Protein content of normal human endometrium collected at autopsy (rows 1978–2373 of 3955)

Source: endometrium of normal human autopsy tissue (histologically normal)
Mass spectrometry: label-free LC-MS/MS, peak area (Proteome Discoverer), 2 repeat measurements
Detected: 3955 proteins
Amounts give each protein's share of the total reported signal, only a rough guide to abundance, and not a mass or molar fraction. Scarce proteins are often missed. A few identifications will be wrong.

1978. Sorting and assembly machinery component 50 homolog (SAMM50)	36 ppm
1979. Sickle tail protein homolog (KIAA1217)	36 ppm
1980. WD40 repeat-containing protein SMU1 (SMU1)	36 ppm
1981. KN motif and ankyrin repeat domain-containing protein 2 (KANK2)	36 ppm
1982. Peptidyl-prolyl cis-trans isomerase H (PPIH)	36 ppm
1983. Regulator of microtubule dynamics protein 1 (RMDN1)	36 ppm
1984. Nuclear inhibitor of protein phosphatase 1 (PPP1R8)	36 ppm
1985. Clathrin interactor 1 (CLINT1)	36 ppm
1986. Tyrosine-protein phosphatase non-receptor type 6 (PTPN6)	36 ppm
1987. Plasma membrane calcium-transporting ATPase 2 (ATP2B2)	36 ppm
1988. Peptidyl-prolyl cis-trans isomerase FKBP1A (FKBP1A)	36 ppm
1989. Nuclear migration protein nudC (NUDC)	36 ppm
1990. Branched-chain-amino-acid aminotransferase, mitochondrial (BCAT2)	36 ppm
1991. Signal recognition particle subunit SRP54 (SRP54)	36 ppm
1992. Serrate RNA effector molecule homolog (SRRT)	36 ppm
1993. LYR motif-containing protein 4 (LYRM4)	36 ppm
1994. Deoxyuridine 5'-triphosphate nucleotidohydrolase, mitochondrial (DUT)	36 ppm
1995. Peroxidasin homolog (PXDN)	36 ppm
1996. Oligoribonuclease, mitochondrial (REXO2)	36 ppm
1997. WD repeat-containing protein 18 (WDR18)	36 ppm
1998. COP9 signalosome complex subunit 5 (COPS5)	36 ppm
1999. Adipogenesis regulatory factor (ADIRF)	36 ppm
2000. Serine palmitoyltransferase 1 (SPTLC1)	35 ppm
2001. E3 SUMO-protein ligase RanBP2 (RANBP2)	35 ppm
2002. RNA polymerase II-associated protein 3 (RPAP3)	35 ppm
2003. Serine/arginine repetitive matrix protein 2 (SRRM2)	35 ppm
2004. E3 ubiquitin-protein ligase RNF213 (RNF213)	35 ppm
2005. Epididymis-specific alpha-mannosidase (MAN2B2)	35 ppm
2006. PC4 and SFRS1-interacting protein (PSIP1)	35 ppm
2007. Torsin-1A-interacting protein 1 (TOR1AIP1)	35 ppm
2008. Importin subunit alpha-1 (KPNA2)	35 ppm
2009. BAG family molecular chaperone regulator 1 (BAG1)	35 ppm
2010. Spliceosome-associated protein CWC27 homolog (CWC27)	35 ppm
2011. Large ribosomal subunit protein uL4m (MRPL4)	35 ppm
2012. COP9 signalosome complex subunit 1 (GPS1)	35 ppm
2013. Scaffold attachment factor B1 (SAFB)	35 ppm
2014. Myristoylated alanine-rich C-kinase substrate (MARCKS)	35 ppm
2015. Platelet-derived growth factor receptor alpha (PDGFRA)	35 ppm
2016. Mast/stem cell growth factor receptor Kit (KIT)	35 ppm
2017. Platelet-derived growth factor receptor beta (PDGFRB)	35 ppm
2018. RNA cytidine acetyltransferase (NAT10)	35 ppm
2019. Phosphopantothenate--cysteine ligase (PPCS)	35 ppm
2020. RNA-binding protein 10 (RBM10)	35 ppm
2021. Lysine-specific histone demethylase 1A (KDM1A)	35 ppm
2022. Cullin-4A (CUL4A)	35 ppm
2023. Striatin (STRN)	35 ppm
2024. UPF0696 protein C11orf68 (C11orf68)	35 ppm
2025. mRNA export factor RAE1 (RAE1)	35 ppm
2026. Structural maintenance of chromosomes protein 1A (SMC1A)	35 ppm
2027. Protein phosphatase 3 catalytic subunit alpha (PPP3CA)	35 ppm
2028. Coagulation factor XIII A chain (F13A1)	34 ppm
2029. E3 ubiquitin-protein ligase RING2 (RNF2)	34 ppm
2030. DNA repair protein XRCC1 (XRCC1)	34 ppm
2031. Copine-2 (CPNE2)	34 ppm
2032. Caspase-6 (CASP6)	34 ppm
2033. Ubiquitin carboxyl-terminal hydrolase 39 (USP39)	34 ppm
2034. Probable ATP-dependent RNA helicase DDX49 (DDX49)	34 ppm
2035. E3 ubiquitin-protein ligase DTX3L (DTX3L)	34 ppm
2036. Enoyl-[acyl-carrier-protein] reductase, mitochondrial (MECR)	34 ppm
2037. Signal transducing adapter molecule 1 (STAM)	34 ppm
2038. Cysteine--tRNA ligase, cytoplasmic (CARS1)	34 ppm
2039. Beta-catenin-like protein 1 (CTNNBL1)	34 ppm
2040. Lariat debranching enzyme (DBR1)	34 ppm
2041. Helicase MOV-10 (MOV10)	34 ppm
2042. Lysophosphatidic acid phosphatase type 6 (ACP6)	34 ppm
2043. Alpha-N-acetylgalactosaminidase (NAGA)	34 ppm
2044. 3-oxoacyl-[acyl-carrier-protein] synthase, mitochondrial (OXSM)	34 ppm
2045. Spectrin beta chain, non-erythrocytic 2 (SPTBN2)	34 ppm
2046. Protein transport protein Sec24D (SEC24D)	33 ppm
2047. Stromal cell-derived factor 2-like protein 1 (SDF2L1)	33 ppm
2048. Protein KRI1 homolog (KRI1)	33 ppm
2049. Calmegin (CLGN)	33 ppm
2050. Ubiquitin carboxyl-terminal hydrolase 13 (USP13)	33 ppm
2051. BRCA2 and CDKN1A-interacting protein (BCCIP)	33 ppm
2052. NAD-dependent protein deacetylase sirtuin-2 (SIRT2)	33 ppm
2053. LIM and senescent cell antigen-like-containing domain protein 2 (LIMS2)	33 ppm
2054. Extended synaptotagmin-2 (ESYT2)	33 ppm
2055. Interferon-induced, double-stranded RNA-activated protein kinase (EIF2AK2)	33 ppm
2056. Midkine (MDK)	33 ppm
2057. Tropomodulin-1 (TMOD1)	33 ppm
2058. F-box-like/WD repeat-containing protein TBL1XR1 (TBL1XR1)	33 ppm
2059. CTP synthase 2 (CTPS2)	32 ppm
2060. Band 4.1-like protein 1 (EPB41L1)	32 ppm
2061. Sequestosome-1 (SQSTM1)	32 ppm
2062. Gem-associated protein 5 (GEMIN5)	32 ppm
2063. Transcriptional regulator protein Pur-beta (PURB)	32 ppm
2064. Ras GTPase-activating protein-binding protein 2 (G3BP2)	32 ppm
2065. Chromodomain-helicase-DNA-binding protein 3 (CHD3)	32 ppm
2066. Glutaredoxin-1 (GLRX)	32 ppm
2067. Periplakin (PPL)	32 ppm
2068. Retinal dehydrogenase 2 (ALDH1A2)	32 ppm
2069. TBC1 domain family member 15 (TBC1D15)	32 ppm
2070. EPM2A-interacting protein 1 (EPM2AIP1)	32 ppm
2071. Deoxyribonuclease TATDN1 (TATDN1)	32 ppm
2072. Ribosomal biogenesis protein LAS1L (LAS1L)	32 ppm
2073. Bcl-2-associated transcription factor 1 (BCLAF1)	32 ppm
2074. Zinc transporter SLC39A7 (SLC39A7)	32 ppm
2075. Indoleamine 2,3-dioxygenase 1 (IDO1)	32 ppm
2076. Plasma alpha-L-fucosidase (FUCA2)	32 ppm
2077. Protein phosphatase 1F (PPM1F)	32 ppm
2078. RNA-binding protein 15 (RBM15)	32 ppm
2079. Mitochondrial intermediate peptidase (MIPEP)	32 ppm
2080. G-rich sequence factor 1 (GRSF1)	32 ppm
2081. U6 snRNA-associated Sm-like protein LSm6 (LSM6)	32 ppm
2082. Sterol-4-alpha-carboxylate 3-dehydrogenase, decarboxylating (NSDHL)	32 ppm
2083. Protein PAXX (PAXX)	31 ppm
2084. Aldo-keto reductase family 1 member C4 (AKR1C4)	31 ppm
2085. Histidine--tRNA ligase, mitochondrial (HARS2)	31 ppm
2086. Histamine N-methyltransferase (HNMT)	31 ppm
2087. Eosinophil peroxidase (EPX)	31 ppm
2088. Latent-transforming growth factor beta-binding protein 4 (LTBP4)	31 ppm
2089. Dual specificity mitogen-activated protein kinase kinase 2 (MAP2K2)	31 ppm
2090. Cytochrome c oxidase copper chaperone (COX17)	31 ppm
2091. Complement factor I (CFI)	31 ppm
2092. Tether containing UBX domain for GLUT4 (ASPSCR1)	31 ppm
2093. Sorting nexin-9 (SNX9)	31 ppm
2094. Sorting nexin-18 (SNX18)	31 ppm
2095. Large ribosomal subunit protein mL43 (MRPL43)	31 ppm
2096. Spermine synthase (SMS)	31 ppm
2097. Dual specificity mitogen-activated protein kinase kinase 3 (MAP2K3)	31 ppm
2098. N-acylneuraminate cytidylyltransferase (CMAS)	31 ppm
2099. tRNA (guanine(10)-N(2))-methyltransferase TRMT11 (TRMT11)	31 ppm
2100. Far upstream element-binding protein 3 (FUBP3)	31 ppm
2101. Large ribosomal subunit protein uL13m (MRPL13)	31 ppm
2102. RAB7A-interacting MON1-CCZ1 complex subunit 1 (RIMOC1)	31 ppm
2103. Ras-related protein Rab-23 (RAB23)	31 ppm
2104. Luc7-like protein 3 (LUC7L3)	31 ppm
2105. Microfibrillar-associated protein 2 (MFAP2)	31 ppm
2106. Small ribosomal subunit protein mS39 (PTCD3)	31 ppm
2107. STAM-binding protein (STAMBP)	31 ppm
2108. Glutaryl-CoA dehydrogenase, mitochondrial (GCDH)	31 ppm
2109. U4/U6 small nuclear ribonucleoprotein Prp4 (PRPF4)	31 ppm
2110. DNA-directed RNA polymerase II subunit RPB2 (POLR2B)	31 ppm
2111. 28S rRNA (cytosine(4447)-C(5))-methyltransferase (NOP2)	31 ppm
2112. Nucleoside diphosphate kinase 3 (NME3)	31 ppm
2113. cAMP-dependent protein kinase type II-beta regulatory subunit (PRKAR2B)	31 ppm
2114. Serine/arginine-rich splicing factor 10 (SRSF10)	31 ppm
2115. Kinesin light chain 2 (KLC2)	31 ppm
2116. Peptidyl-tRNA hydrolase 2, mitochondrial (PTRH2)	30 ppm
2117. Transmembrane 9 superfamily member 3 (TM9SF3)	30 ppm
2118. Ubiquitin-like modifier-activating enzyme 7 (UBA7)	30 ppm
2119. Pre-mRNA-processing factor 40 homolog A (PRPF40A)	30 ppm
2120. Cleavage stimulation factor subunit 2 (CSTF2)	30 ppm
2121. Antileukoproteinase (SLPI)	30 ppm
2122. Protein dpy-30 homolog (DPY30)	30 ppm
2123. SWI/SNF-related matrix-associated actin-dependent regulator of chromatin subfamily A member 1 (SMARCA1)	30 ppm
2124. Fructose-1,6-bisphosphatase isozyme 2 (FBP2)	30 ppm
2125. NAD-dependent protein deacetylase sirtuin-1 (SIRT1)	30 ppm
2126. Splicing factor 3B subunit 5 (SF3B5)	30 ppm
2127. Oxysterol-binding protein 1 (OSBP)	30 ppm
2128. Synaptojanin-2-binding protein (SYNJ2BP)	30 ppm
2129. Importin-7 (IPO7)	30 ppm
2130. Fructose-2,6-bisphosphatase TIGAR (TIGAR)	30 ppm
2131. Calcium-transporting ATPase type 2C member 1 (ATP2C1)	30 ppm
2132. Probable ATP-dependent RNA helicase DDX41 (DDX41)	30 ppm
2133. Glutaminase kidney isoform, mitochondrial (GLS)	30 ppm
2134. Signal recognition particle receptor subunit beta (SRPRB)	30 ppm
2135. SERPINE1 mRNA-binding protein 1 (SERBP1)	30 ppm
2136. von Willebrand factor A domain-containing protein 8 (VWA8)	30 ppm
2137. TBC1 domain family member 4 (TBC1D4)	30 ppm
2138. Transcription elongation factor A protein-like 5 (TCEAL5)	30 ppm
2139. Transcription elongation factor A protein-like 6 (TCEAL6)	30 ppm
2140. RNA-binding protein 42 (RBM42)	30 ppm
2141. Transcriptional repressor p66-beta (GATAD2B)	30 ppm
2142. Methylthioribulose-1-phosphate dehydratase (APIP)	30 ppm
2143. NAD-dependent protein deacylase sirtuin-5, mitochondrial (SIRT5)	30 ppm
2144. Glycogen synthase kinase-3 beta (GSK3B)	30 ppm
2145. Armadillo repeat-containing protein 10 (ARMC10)	30 ppm
2146. PDZ and LIM domain protein 3 (PDLIM3)	30 ppm
2147. ATP-dependent RNA helicase DHX30 (DHX30)	30 ppm
2148. Rho guanine nucleotide exchange factor 2 (ARHGEF2)	29 ppm
2149. Neuroendocrine convertase 1 (PCSK1)	29 ppm
2150. Lon protease homolog, mitochondrial (LONP1)	29 ppm
2151. Polyadenylate-binding protein 4-like (PABPC4L)	29 ppm
2152. Serine/threonine-protein phosphatase 2A 65 kDa regulatory subunit A beta isoform (PPP2R1B)	29 ppm
2153. GTPase KRas (KRAS)	29 ppm
2154. Eukaryotic translation initiation factor 3 subunit D (EIF3D)	29 ppm
2155. Coiled-coil domain-containing protein 124 (CCDC124)	29 ppm
2156. Guanine nucleotide-binding protein subunit alpha-11 (GNA11)	29 ppm
2157. Nuclear pore complex protein Nup88 (NUP88)	29 ppm
2158. Coiled-coil domain-containing protein 39 (CCDC39)	29 ppm
2159. ADP-ribosylation factor 6 (ARF6)	29 ppm
2160. Small ribosomal subunit protein uS2m (MRPS2)	29 ppm
2161. Pseudouridylate synthase 1 homolog (PUS1)	29 ppm
2162. Hyaluronan and proteoglycan link protein 1 (HAPLN1)	29 ppm
2163. Probable E3 ubiquitin-protein ligase HERC4 (HERC4)	29 ppm
2164. E3 UFM1-protein ligase 1 (UFL1)	29 ppm
2165. Cytoskeleton-associated protein 5 (CKAP5)	29 ppm
2166. Phospholipid transfer protein (PLTP)	29 ppm
2167. Ubiquitin-like modifier-activating enzyme 5 (UBA5)	29 ppm
2168. Matrilin-2 (MATN2)	29 ppm
2169. Lys-63-specific deubiquitinase BRCC36 (BRCC3)	29 ppm
2170. Opioid growth factor receptor (OGFR)	29 ppm
2171. Haloacid dehalogenase-like hydrolase domain-containing protein 2 (HDHD2)	29 ppm
2172. Tenascin-X (TNXB)	29 ppm
2173. U3 small nucleolar ribonucleoprotein protein IMP3 (IMP3)	29 ppm
2174. Queuine tRNA-ribosyltransferase catalytic subunit 1 (QTRT1)	29 ppm
2175. Golgin subfamily B member 1 (GOLGB1)	29 ppm
2176. Serine/arginine-rich splicing factor 4 (SRSF4)	29 ppm
2177. Vacuolar protein-sorting-associated protein 25 (VPS25)	29 ppm
2178. Elongation factor G, mitochondrial (GFM1)	29 ppm
2179. Amino acid transporter heavy chain SLC3A2 (SLC3A2)	29 ppm
2180. Probable ATP-dependent RNA helicase DDX27 (DDX27)	29 ppm
2181. SWI/SNF-related matrix-associated actin-dependent regulator of chromatin subfamily E member 1 (SMARCE1)	29 ppm
2182. Endoplasmic reticulum transmembrane helix translocase (ATP13A1)	29 ppm
2183. Ganglioside-induced differentiation-associated protein 1 (GDAP1)	29 ppm
2184. Protein kish-A (TMEM167A)	29 ppm
2185. TP53-binding protein 1 (TP53BP1)	29 ppm
2186. Sorting nexin-1 (SNX1)	29 ppm
2187. Endoribonuclease LACTB2 (LACTB2)	29 ppm
2188. [Pyruvate dehydrogenase [acetyl-transferring]]-phosphatase 1, mitochondrial (PDP1)	29 ppm
2189. Afadin (AFDN)	29 ppm
2190. Fer-1-like protein 4 (FER1L4)	28 ppm
2191. Glycerol-3-phosphate dehydrogenase 1-like protein (GPD1L)	28 ppm
2192. Iron-sulfur cluster assembly factor IBA57, mitochondrial (IBA57)	28 ppm
2193. Integrin alpha-V (ITGAV)	28 ppm
2194. SPRY domain-containing protein 4 (SPRYD4)	28 ppm
2195. Small ribosomal subunit protein uS3m (MRPS24)	28 ppm
2196. Histone H1.10 (H1-10)	28 ppm
2197. Epidermal growth factor receptor substrate 15-like 1 (EPS15L1)	28 ppm
2198. Serine/threonine-protein kinase PRP4 homolog (PRP4K)	28 ppm
2199. Insulin-like growth factor-binding protein 7 (IGFBP7)	28 ppm
2200. Nesprin-2 (SYNE2)	28 ppm
2201. NADH dehydrogenase [ubiquinone] flavoprotein 2, mitochondrial (NDUFV2)	28 ppm
2202. CCR4-NOT transcription complex subunit 11 (CNOT11)	28 ppm
2203. Guanylate kinase (GUK1)	28 ppm
2204. 5'-3' exonuclease PLD3 (PLD3)	28 ppm
2205. Haloacid dehalogenase-like hydrolase domain-containing protein 3 (HDHD3)	28 ppm
2206. Adenosine 5'-monophosphoramidase HINT3 (HINT3)	28 ppm
2207. Protein SON (SON)	28 ppm
2208. Conserved oligomeric Golgi complex subunit 6 (COG6)	28 ppm
2209. Oxysterol-binding protein-related protein 10 (OSBPL10)	28 ppm
2210. Protein transport protein Sec61 subunit beta (SEC61B)	28 ppm
2211. Ribosomal protein S6 kinase alpha-6 (RPS6KA6)	28 ppm
2212. Crk-like protein (CRKL)	28 ppm
2213. Oxaloacetate tautomerase FAHD1, mitochondrial (FAHD1)	28 ppm
2214. Ras-related protein R-Ras2 (RRAS2)	28 ppm
2215. Sorting nexin-3 (SNX3)	28 ppm
2216. Microtubule-associated protein 1B (MAP1B)	28 ppm
2217. Bisphosphoglycerate mutase (BPGM)	28 ppm
2218. Proteasome subunit beta type-9 (PSMB9)	28 ppm
2219. Alpha-2-macroglobulin receptor-associated protein (LRPAP1)	28 ppm
2220. Protein-arginine deiminase type-2 (PADI2)	28 ppm
2221. ADP-ribosylation factor GTPase-activating protein 3 (ARFGAP3)	28 ppm
2222. THO complex subunit 2 (THOC2)	28 ppm
2223. Nuclear factor 1 A-type (NFIA)	28 ppm
2224. Patatin-like phospholipase domain-containing protein 6 (PNPLA6)	28 ppm
2225. Glycylpeptide N-tetradecanoyltransferase 1 (NMT1)	28 ppm
2226. Alpha-(1,6)-fucosyltransferase (FUT8)	27 ppm
2227. Proteasome adapter and scaffold protein ECM29 (ECPAS)	27 ppm
2228. U4/U6 small nuclear ribonucleoprotein Prp31 (PRPF31)	27 ppm
2229. Unconventional myosin-Id (MYO1D)	27 ppm
2230. GrpE protein homolog 1, mitochondrial (GRPEL1)	27 ppm
2231. Dipeptidyl peptidase 2 (DPP7)	27 ppm
2232. RNA cytosine C(5)-methyltransferase NSUN2 (NSUN2)	27 ppm
2233. Target of Myb1 membrane trafficking protein (TOM1)	27 ppm
2234. Eukaryotic translation initiation factor 4 gamma 2 (EIF4G2)	27 ppm
2235. AP-2 complex subunit mu (AP2M1)	27 ppm
2236. Sushi domain-containing protein 2 (SUSD2)	27 ppm
2237. Protein EFR3 homolog A (EFR3A)	27 ppm
2238. Cartilage-associated protein (CRTAP)	27 ppm
2239. Mitochondrial import inner membrane translocase subunit Tim8 B (TIMM8B)	27 ppm
2240. U2 snRNP-associated SURP motif-containing protein (U2SURP)	27 ppm
2241. Pyruvate carboxylase, mitochondrial (PC)	27 ppm
2242. (3R)-3-hydroxyacyl-CoA dehydrogenase (HSD17B8)	27 ppm
2243. Translation initiation factor eIF2B subunit beta (EIF2B2)	27 ppm
2244. Spindlin-1 (SPIN1)	27 ppm
2245. Thiopurine S-methyltransferase (TPMT)	27 ppm
2246. CYFIP-related Rac1 interactor A (CYRIA)	27 ppm
2247. V-type proton ATPase subunit E 1 (ATP6V1E1)	27 ppm
2248. 17S U2 SnRNP complex component HTATSF1 (HTATSF1)	27 ppm
2249. Large ribosomal subunit protein mL38 (MRPL38)	27 ppm
2250. Protein PRRC2A (PRRC2A)	27 ppm
2251. Golgi resident protein GCP60 (ACBD3)	27 ppm
2252. TSC22 domain family protein 2 (TSC22D2)	27 ppm
2253. Nuclear pore complex protein Nup155 (NUP155)	27 ppm
2254. Lipolysis-stimulated lipoprotein receptor (LSR)	27 ppm
2255. Prolyl 3-hydroxylase 1 (P3H1)	26 ppm
2256. Epimerase family protein SDR39U1 (SDR39U1)	26 ppm
2257. Protein BUD31 homolog (BUD31)	26 ppm
2258. Cytochrome b-c1 complex subunit 8 (UQCRQ)	26 ppm
2259. pre-rRNA 2'-O-ribose RNA methyltransferase FTSJ3 (FTSJ3)	26 ppm
2260. Endoplasmic reticulum metallopeptidase 1 (ERMP1)	26 ppm
2261. Maestro heat-like repeat-containing protein family member 1 (MROH1)	26 ppm
2262. Long-chain-fatty-acid--CoA ligase 1 (ACSL1)	26 ppm
2263. Peripheral plasma membrane protein CASK (CASK)	26 ppm
2264. Cleavage and polyadenylation specificity factor subunit 3 (CPSF3)	26 ppm
2265. Cdc42-interacting protein 4 (TRIP10)	26 ppm
2266. Plasma membrane calcium-transporting ATPase 3 (ATP2B3)	26 ppm
2267. Protein AMBP (AMBP)	26 ppm
2268. Conserved oligomeric Golgi complex subunit 3 (COG3)	26 ppm
2269. RNA 3'-terminal phosphate cyclase (RTCA)	26 ppm
2270. DNA mismatch repair protein Msh2 (MSH2)	26 ppm
2271. Inositol 1,4,5-trisphosphate-gated calcium channel ITPR3 (ITPR3)	26 ppm
2272. Glutamine-dependent NAD(+) synthetase (NADSYN1)	26 ppm
2273. Hepatocyte growth factor-regulated tyrosine kinase substrate (HGS)	26 ppm
2274. Methyl-CpG-binding domain protein 3 (MBD3)	26 ppm
2275. Major vault protein (MVP)	26 ppm
2276. Thyroid receptor-interacting protein 6 (TRIP6)	26 ppm
2277. Polymerase delta-interacting protein 2 (POLDIP2)	26 ppm
2278. Prothrombin (F2)	26 ppm
2279. OCIA domain-containing protein 2 (OCIAD2)	26 ppm
2280. Ubiquitin-conjugating enzyme E2 R2 (UBE2R2)	26 ppm
2281. Malonate--CoA ligase ACSF3, mitochondrial (ACSF3)	26 ppm
2282. Serine/threonine-protein phosphatase 4 regulatory subunit 3A (PPP4R3A)	26 ppm
2283. Tripeptidyl-peptidase 2 (TPP2)	26 ppm
2284. Cysteine and glycine-rich protein 2 (CSRP2)	25 ppm
2285. Peptidyl-prolyl cis-trans isomerase FKBP10 (FKBP10)	25 ppm
2286. Ras-related protein R-Ras (RRAS)	25 ppm
2287. Importin subunit alpha-7 (KPNA6)	25 ppm
2288. AT-rich interactive domain-containing protein 1A (ARID1A)	25 ppm
2289. Nuclear receptor-binding protein (NRBP1)	25 ppm
2290. Nuclear pore glycoprotein p62 (NUP62)	25 ppm
2291. Beta-2-syntrophin (SNTB2)	25 ppm
2292. GRB10-interacting GYF protein 2 (GIGYF2)	25 ppm
2293. V-type proton ATPase subunit C 1 (ATP6V1C1)	25 ppm
2294. Exocyst complex component 4 (EXOC4)	25 ppm
2295. BH3-interacting domain death agonist (BID)	25 ppm
2296. Cytochrome c oxidase subunit 6C (COX6C)	25 ppm
2297. TIP41-like protein (TIPRL)	25 ppm
2298. Large ribosomal subunit protein mL65 (MRPS30)	25 ppm
2299. Splicing factor 45 (RBM17)	25 ppm
2300. La-related protein 7 (LARP7)	25 ppm
2301. 45 kDa calcium-binding protein (SDF4)	25 ppm
2302. Protein arginine N-methyltransferase 8 (PRMT8)	25 ppm
2303. Zinc finger CCCH domain-containing protein 14 (ZC3H14)	25 ppm
2304. Pyruvate dehydrogenase protein X component, mitochondrial (PDHX)	25 ppm
2305. Src substrate cortactin (CTTN)	25 ppm
2306. ATP-binding cassette sub-family D member 3 (ABCD3)	25 ppm
2307. Cellular retinoic acid-binding protein 1 (CRABP1)	25 ppm
2308. Small ribosomal subunit protein mS35 (MRPS35)	25 ppm
2309. Nuclear cap-binding protein subunit 1 (NCBP1)	25 ppm
2310. Adaptin ear-binding coat-associated protein 2 (NECAP2)	25 ppm
2311. Craniofacial development protein 1 (CFDP1)	25 ppm
2312. Protein sel-1 homolog 1 (SEL1L)	25 ppm
2313. Dual specificity mitogen-activated protein kinase kinase 6 (MAP2K6)	25 ppm
2314. Serine/threonine-protein kinase PAK 3 (PAK3)	25 ppm
2315. Sorting nexin-12 (SNX12)	25 ppm
2316. N-alpha-acetyltransferase 10 (NAA10)	25 ppm
2317. von Willebrand factor (VWF)	25 ppm
2318. Myotubularin-related protein 12 (MTMR12)	25 ppm
2319. SAP30-binding protein (SAP30BP)	25 ppm
2320. Glutamine amidotransferase-like class 1 domain-containing protein 1 (GATD1)	25 ppm
2321. ATP synthase subunit s, mitochondrial (DMAC2L)	25 ppm
2322. Oxidation resistance protein 1 (OXR1)	25 ppm
2323. Inositol polyphosphate 1-phosphatase (INPP1)	25 ppm
2324. Casein kinase II subunit beta (CSNK2B)	25 ppm
2325. Choline dehydrogenase, mitochondrial (CHDH)	25 ppm
2326. DnaJ homolog subfamily C member 10 (DNAJC10)	25 ppm
2327. Eukaryotic translation initiation factor 3 subunit F (EIF3F)	25 ppm
2328. YTH domain-containing family protein 3 (YTHDF3)	25 ppm
2329. Fibrillin-2 (FBN2)	25 ppm
2330. Sorbin and SH3 domain-containing protein 2 (SORBS2)	25 ppm
2331. COP9 signalosome complex subunit 7a (COPS7A)	25 ppm
2332. BAG family molecular chaperone regulator 2 (BAG2)	25 ppm
2333. Tyrosine-protein kinase CSK (CSK)	25 ppm
2334. Glia-derived nexin (SERPINE2)	25 ppm
2335. FERM and PDZ domain-containing protein 1 (FRMPD1)	25 ppm
2336. NudC domain-containing protein 1 (NUDCD1)	25 ppm
2337. Receptor expression-enhancing protein 5 (REEP5)	25 ppm
2338. Ras GTPase-activating-like protein IQGAP2 (IQGAP2)	25 ppm
2339. Large ribosomal subunit protein mL64 (GADD45GIP1)	25 ppm
2340. Protein farnesyltransferase/geranylgeranyltransferase type-1 subunit alpha (FNTA)	25 ppm
2341. Cold shock domain-containing protein E1 (CSDE1)	24 ppm
2342. CD2-associated protein (CD2AP)	24 ppm
2343. Complement factor H-related protein 1 (CFHR1)	24 ppm
2344. MICOS complex subunit MIC19 (CHCHD3)	24 ppm
2345. Striatin-3 (STRN3)	24 ppm
2346. Protein RER1 (RER1)	24 ppm
2347. Tyrosine--tRNA ligase, mitochondrial (YARS2)	24 ppm
2348. DNA replication licensing factor MCM3 (MCM3)	24 ppm
2349. Cytokine-like nuclear factor N-PAC (GLYR1)	24 ppm
2350. Estradiol 17-beta-dehydrogenase 11 (HSD17B11)	24 ppm
2351. Interferon regulatory factor 2-binding protein 1 (IRF2BP1)	24 ppm
2352. Tubulin polymerization-promoting protein family member 3 (TPPP3)	24 ppm
2353. Microtubule-actin cross-linking factor 1, isoforms 1/2/3/4/5 (MACF1)	24 ppm
2354. Queuine tRNA-ribosyltransferase accessory subunit 2 (QTRT2)	24 ppm
2355. Alpha-1B-glycoprotein (A1BG)	24 ppm
2356. Ankyrin repeat domain-containing protein 36C (ANKRD36C)	24 ppm
2357. Lipopolysaccharide-responsive and beige-like anchor protein (LRBA)	24 ppm
2358. Cullin-5 (CUL5)	24 ppm
2359. Glia maturation factor gamma (GMFG)	24 ppm
2360. Plasminogen (PLG)	24 ppm
2361. Putative methyltransferase NSUN7 (NSUN7)	24 ppm
2362. Translation initiation factor eIF2B subunit epsilon (EIF2B5)	24 ppm
2363. E3 ubiquitin-protein ligase TRIM21 (TRIM21)	24 ppm
2364. Protein O-GlcNAcase (OGA)	24 ppm
2365. Thymocyte nuclear protein 1 (THYN1)	24 ppm
2366. Metaxin-1 (MTX1)	24 ppm
2367. Nuclear pore complex protein Nup153 (NUP153)	24 ppm
2368. Kinesin light chain 1 (KLC1)	24 ppm
2369. Adenylosuccinate lyase (ADSL)	24 ppm
2370. Transport and Golgi organization protein 1 homolog (MIA3)	24 ppm
2371. Large ribosomal subunit protein mL53 (MRPL53)	24 ppm
2372. Poly(A) polymerase alpha (PAPOLA)	24 ppm
2373. Arylsulfatase A (ARSA)	24 ppm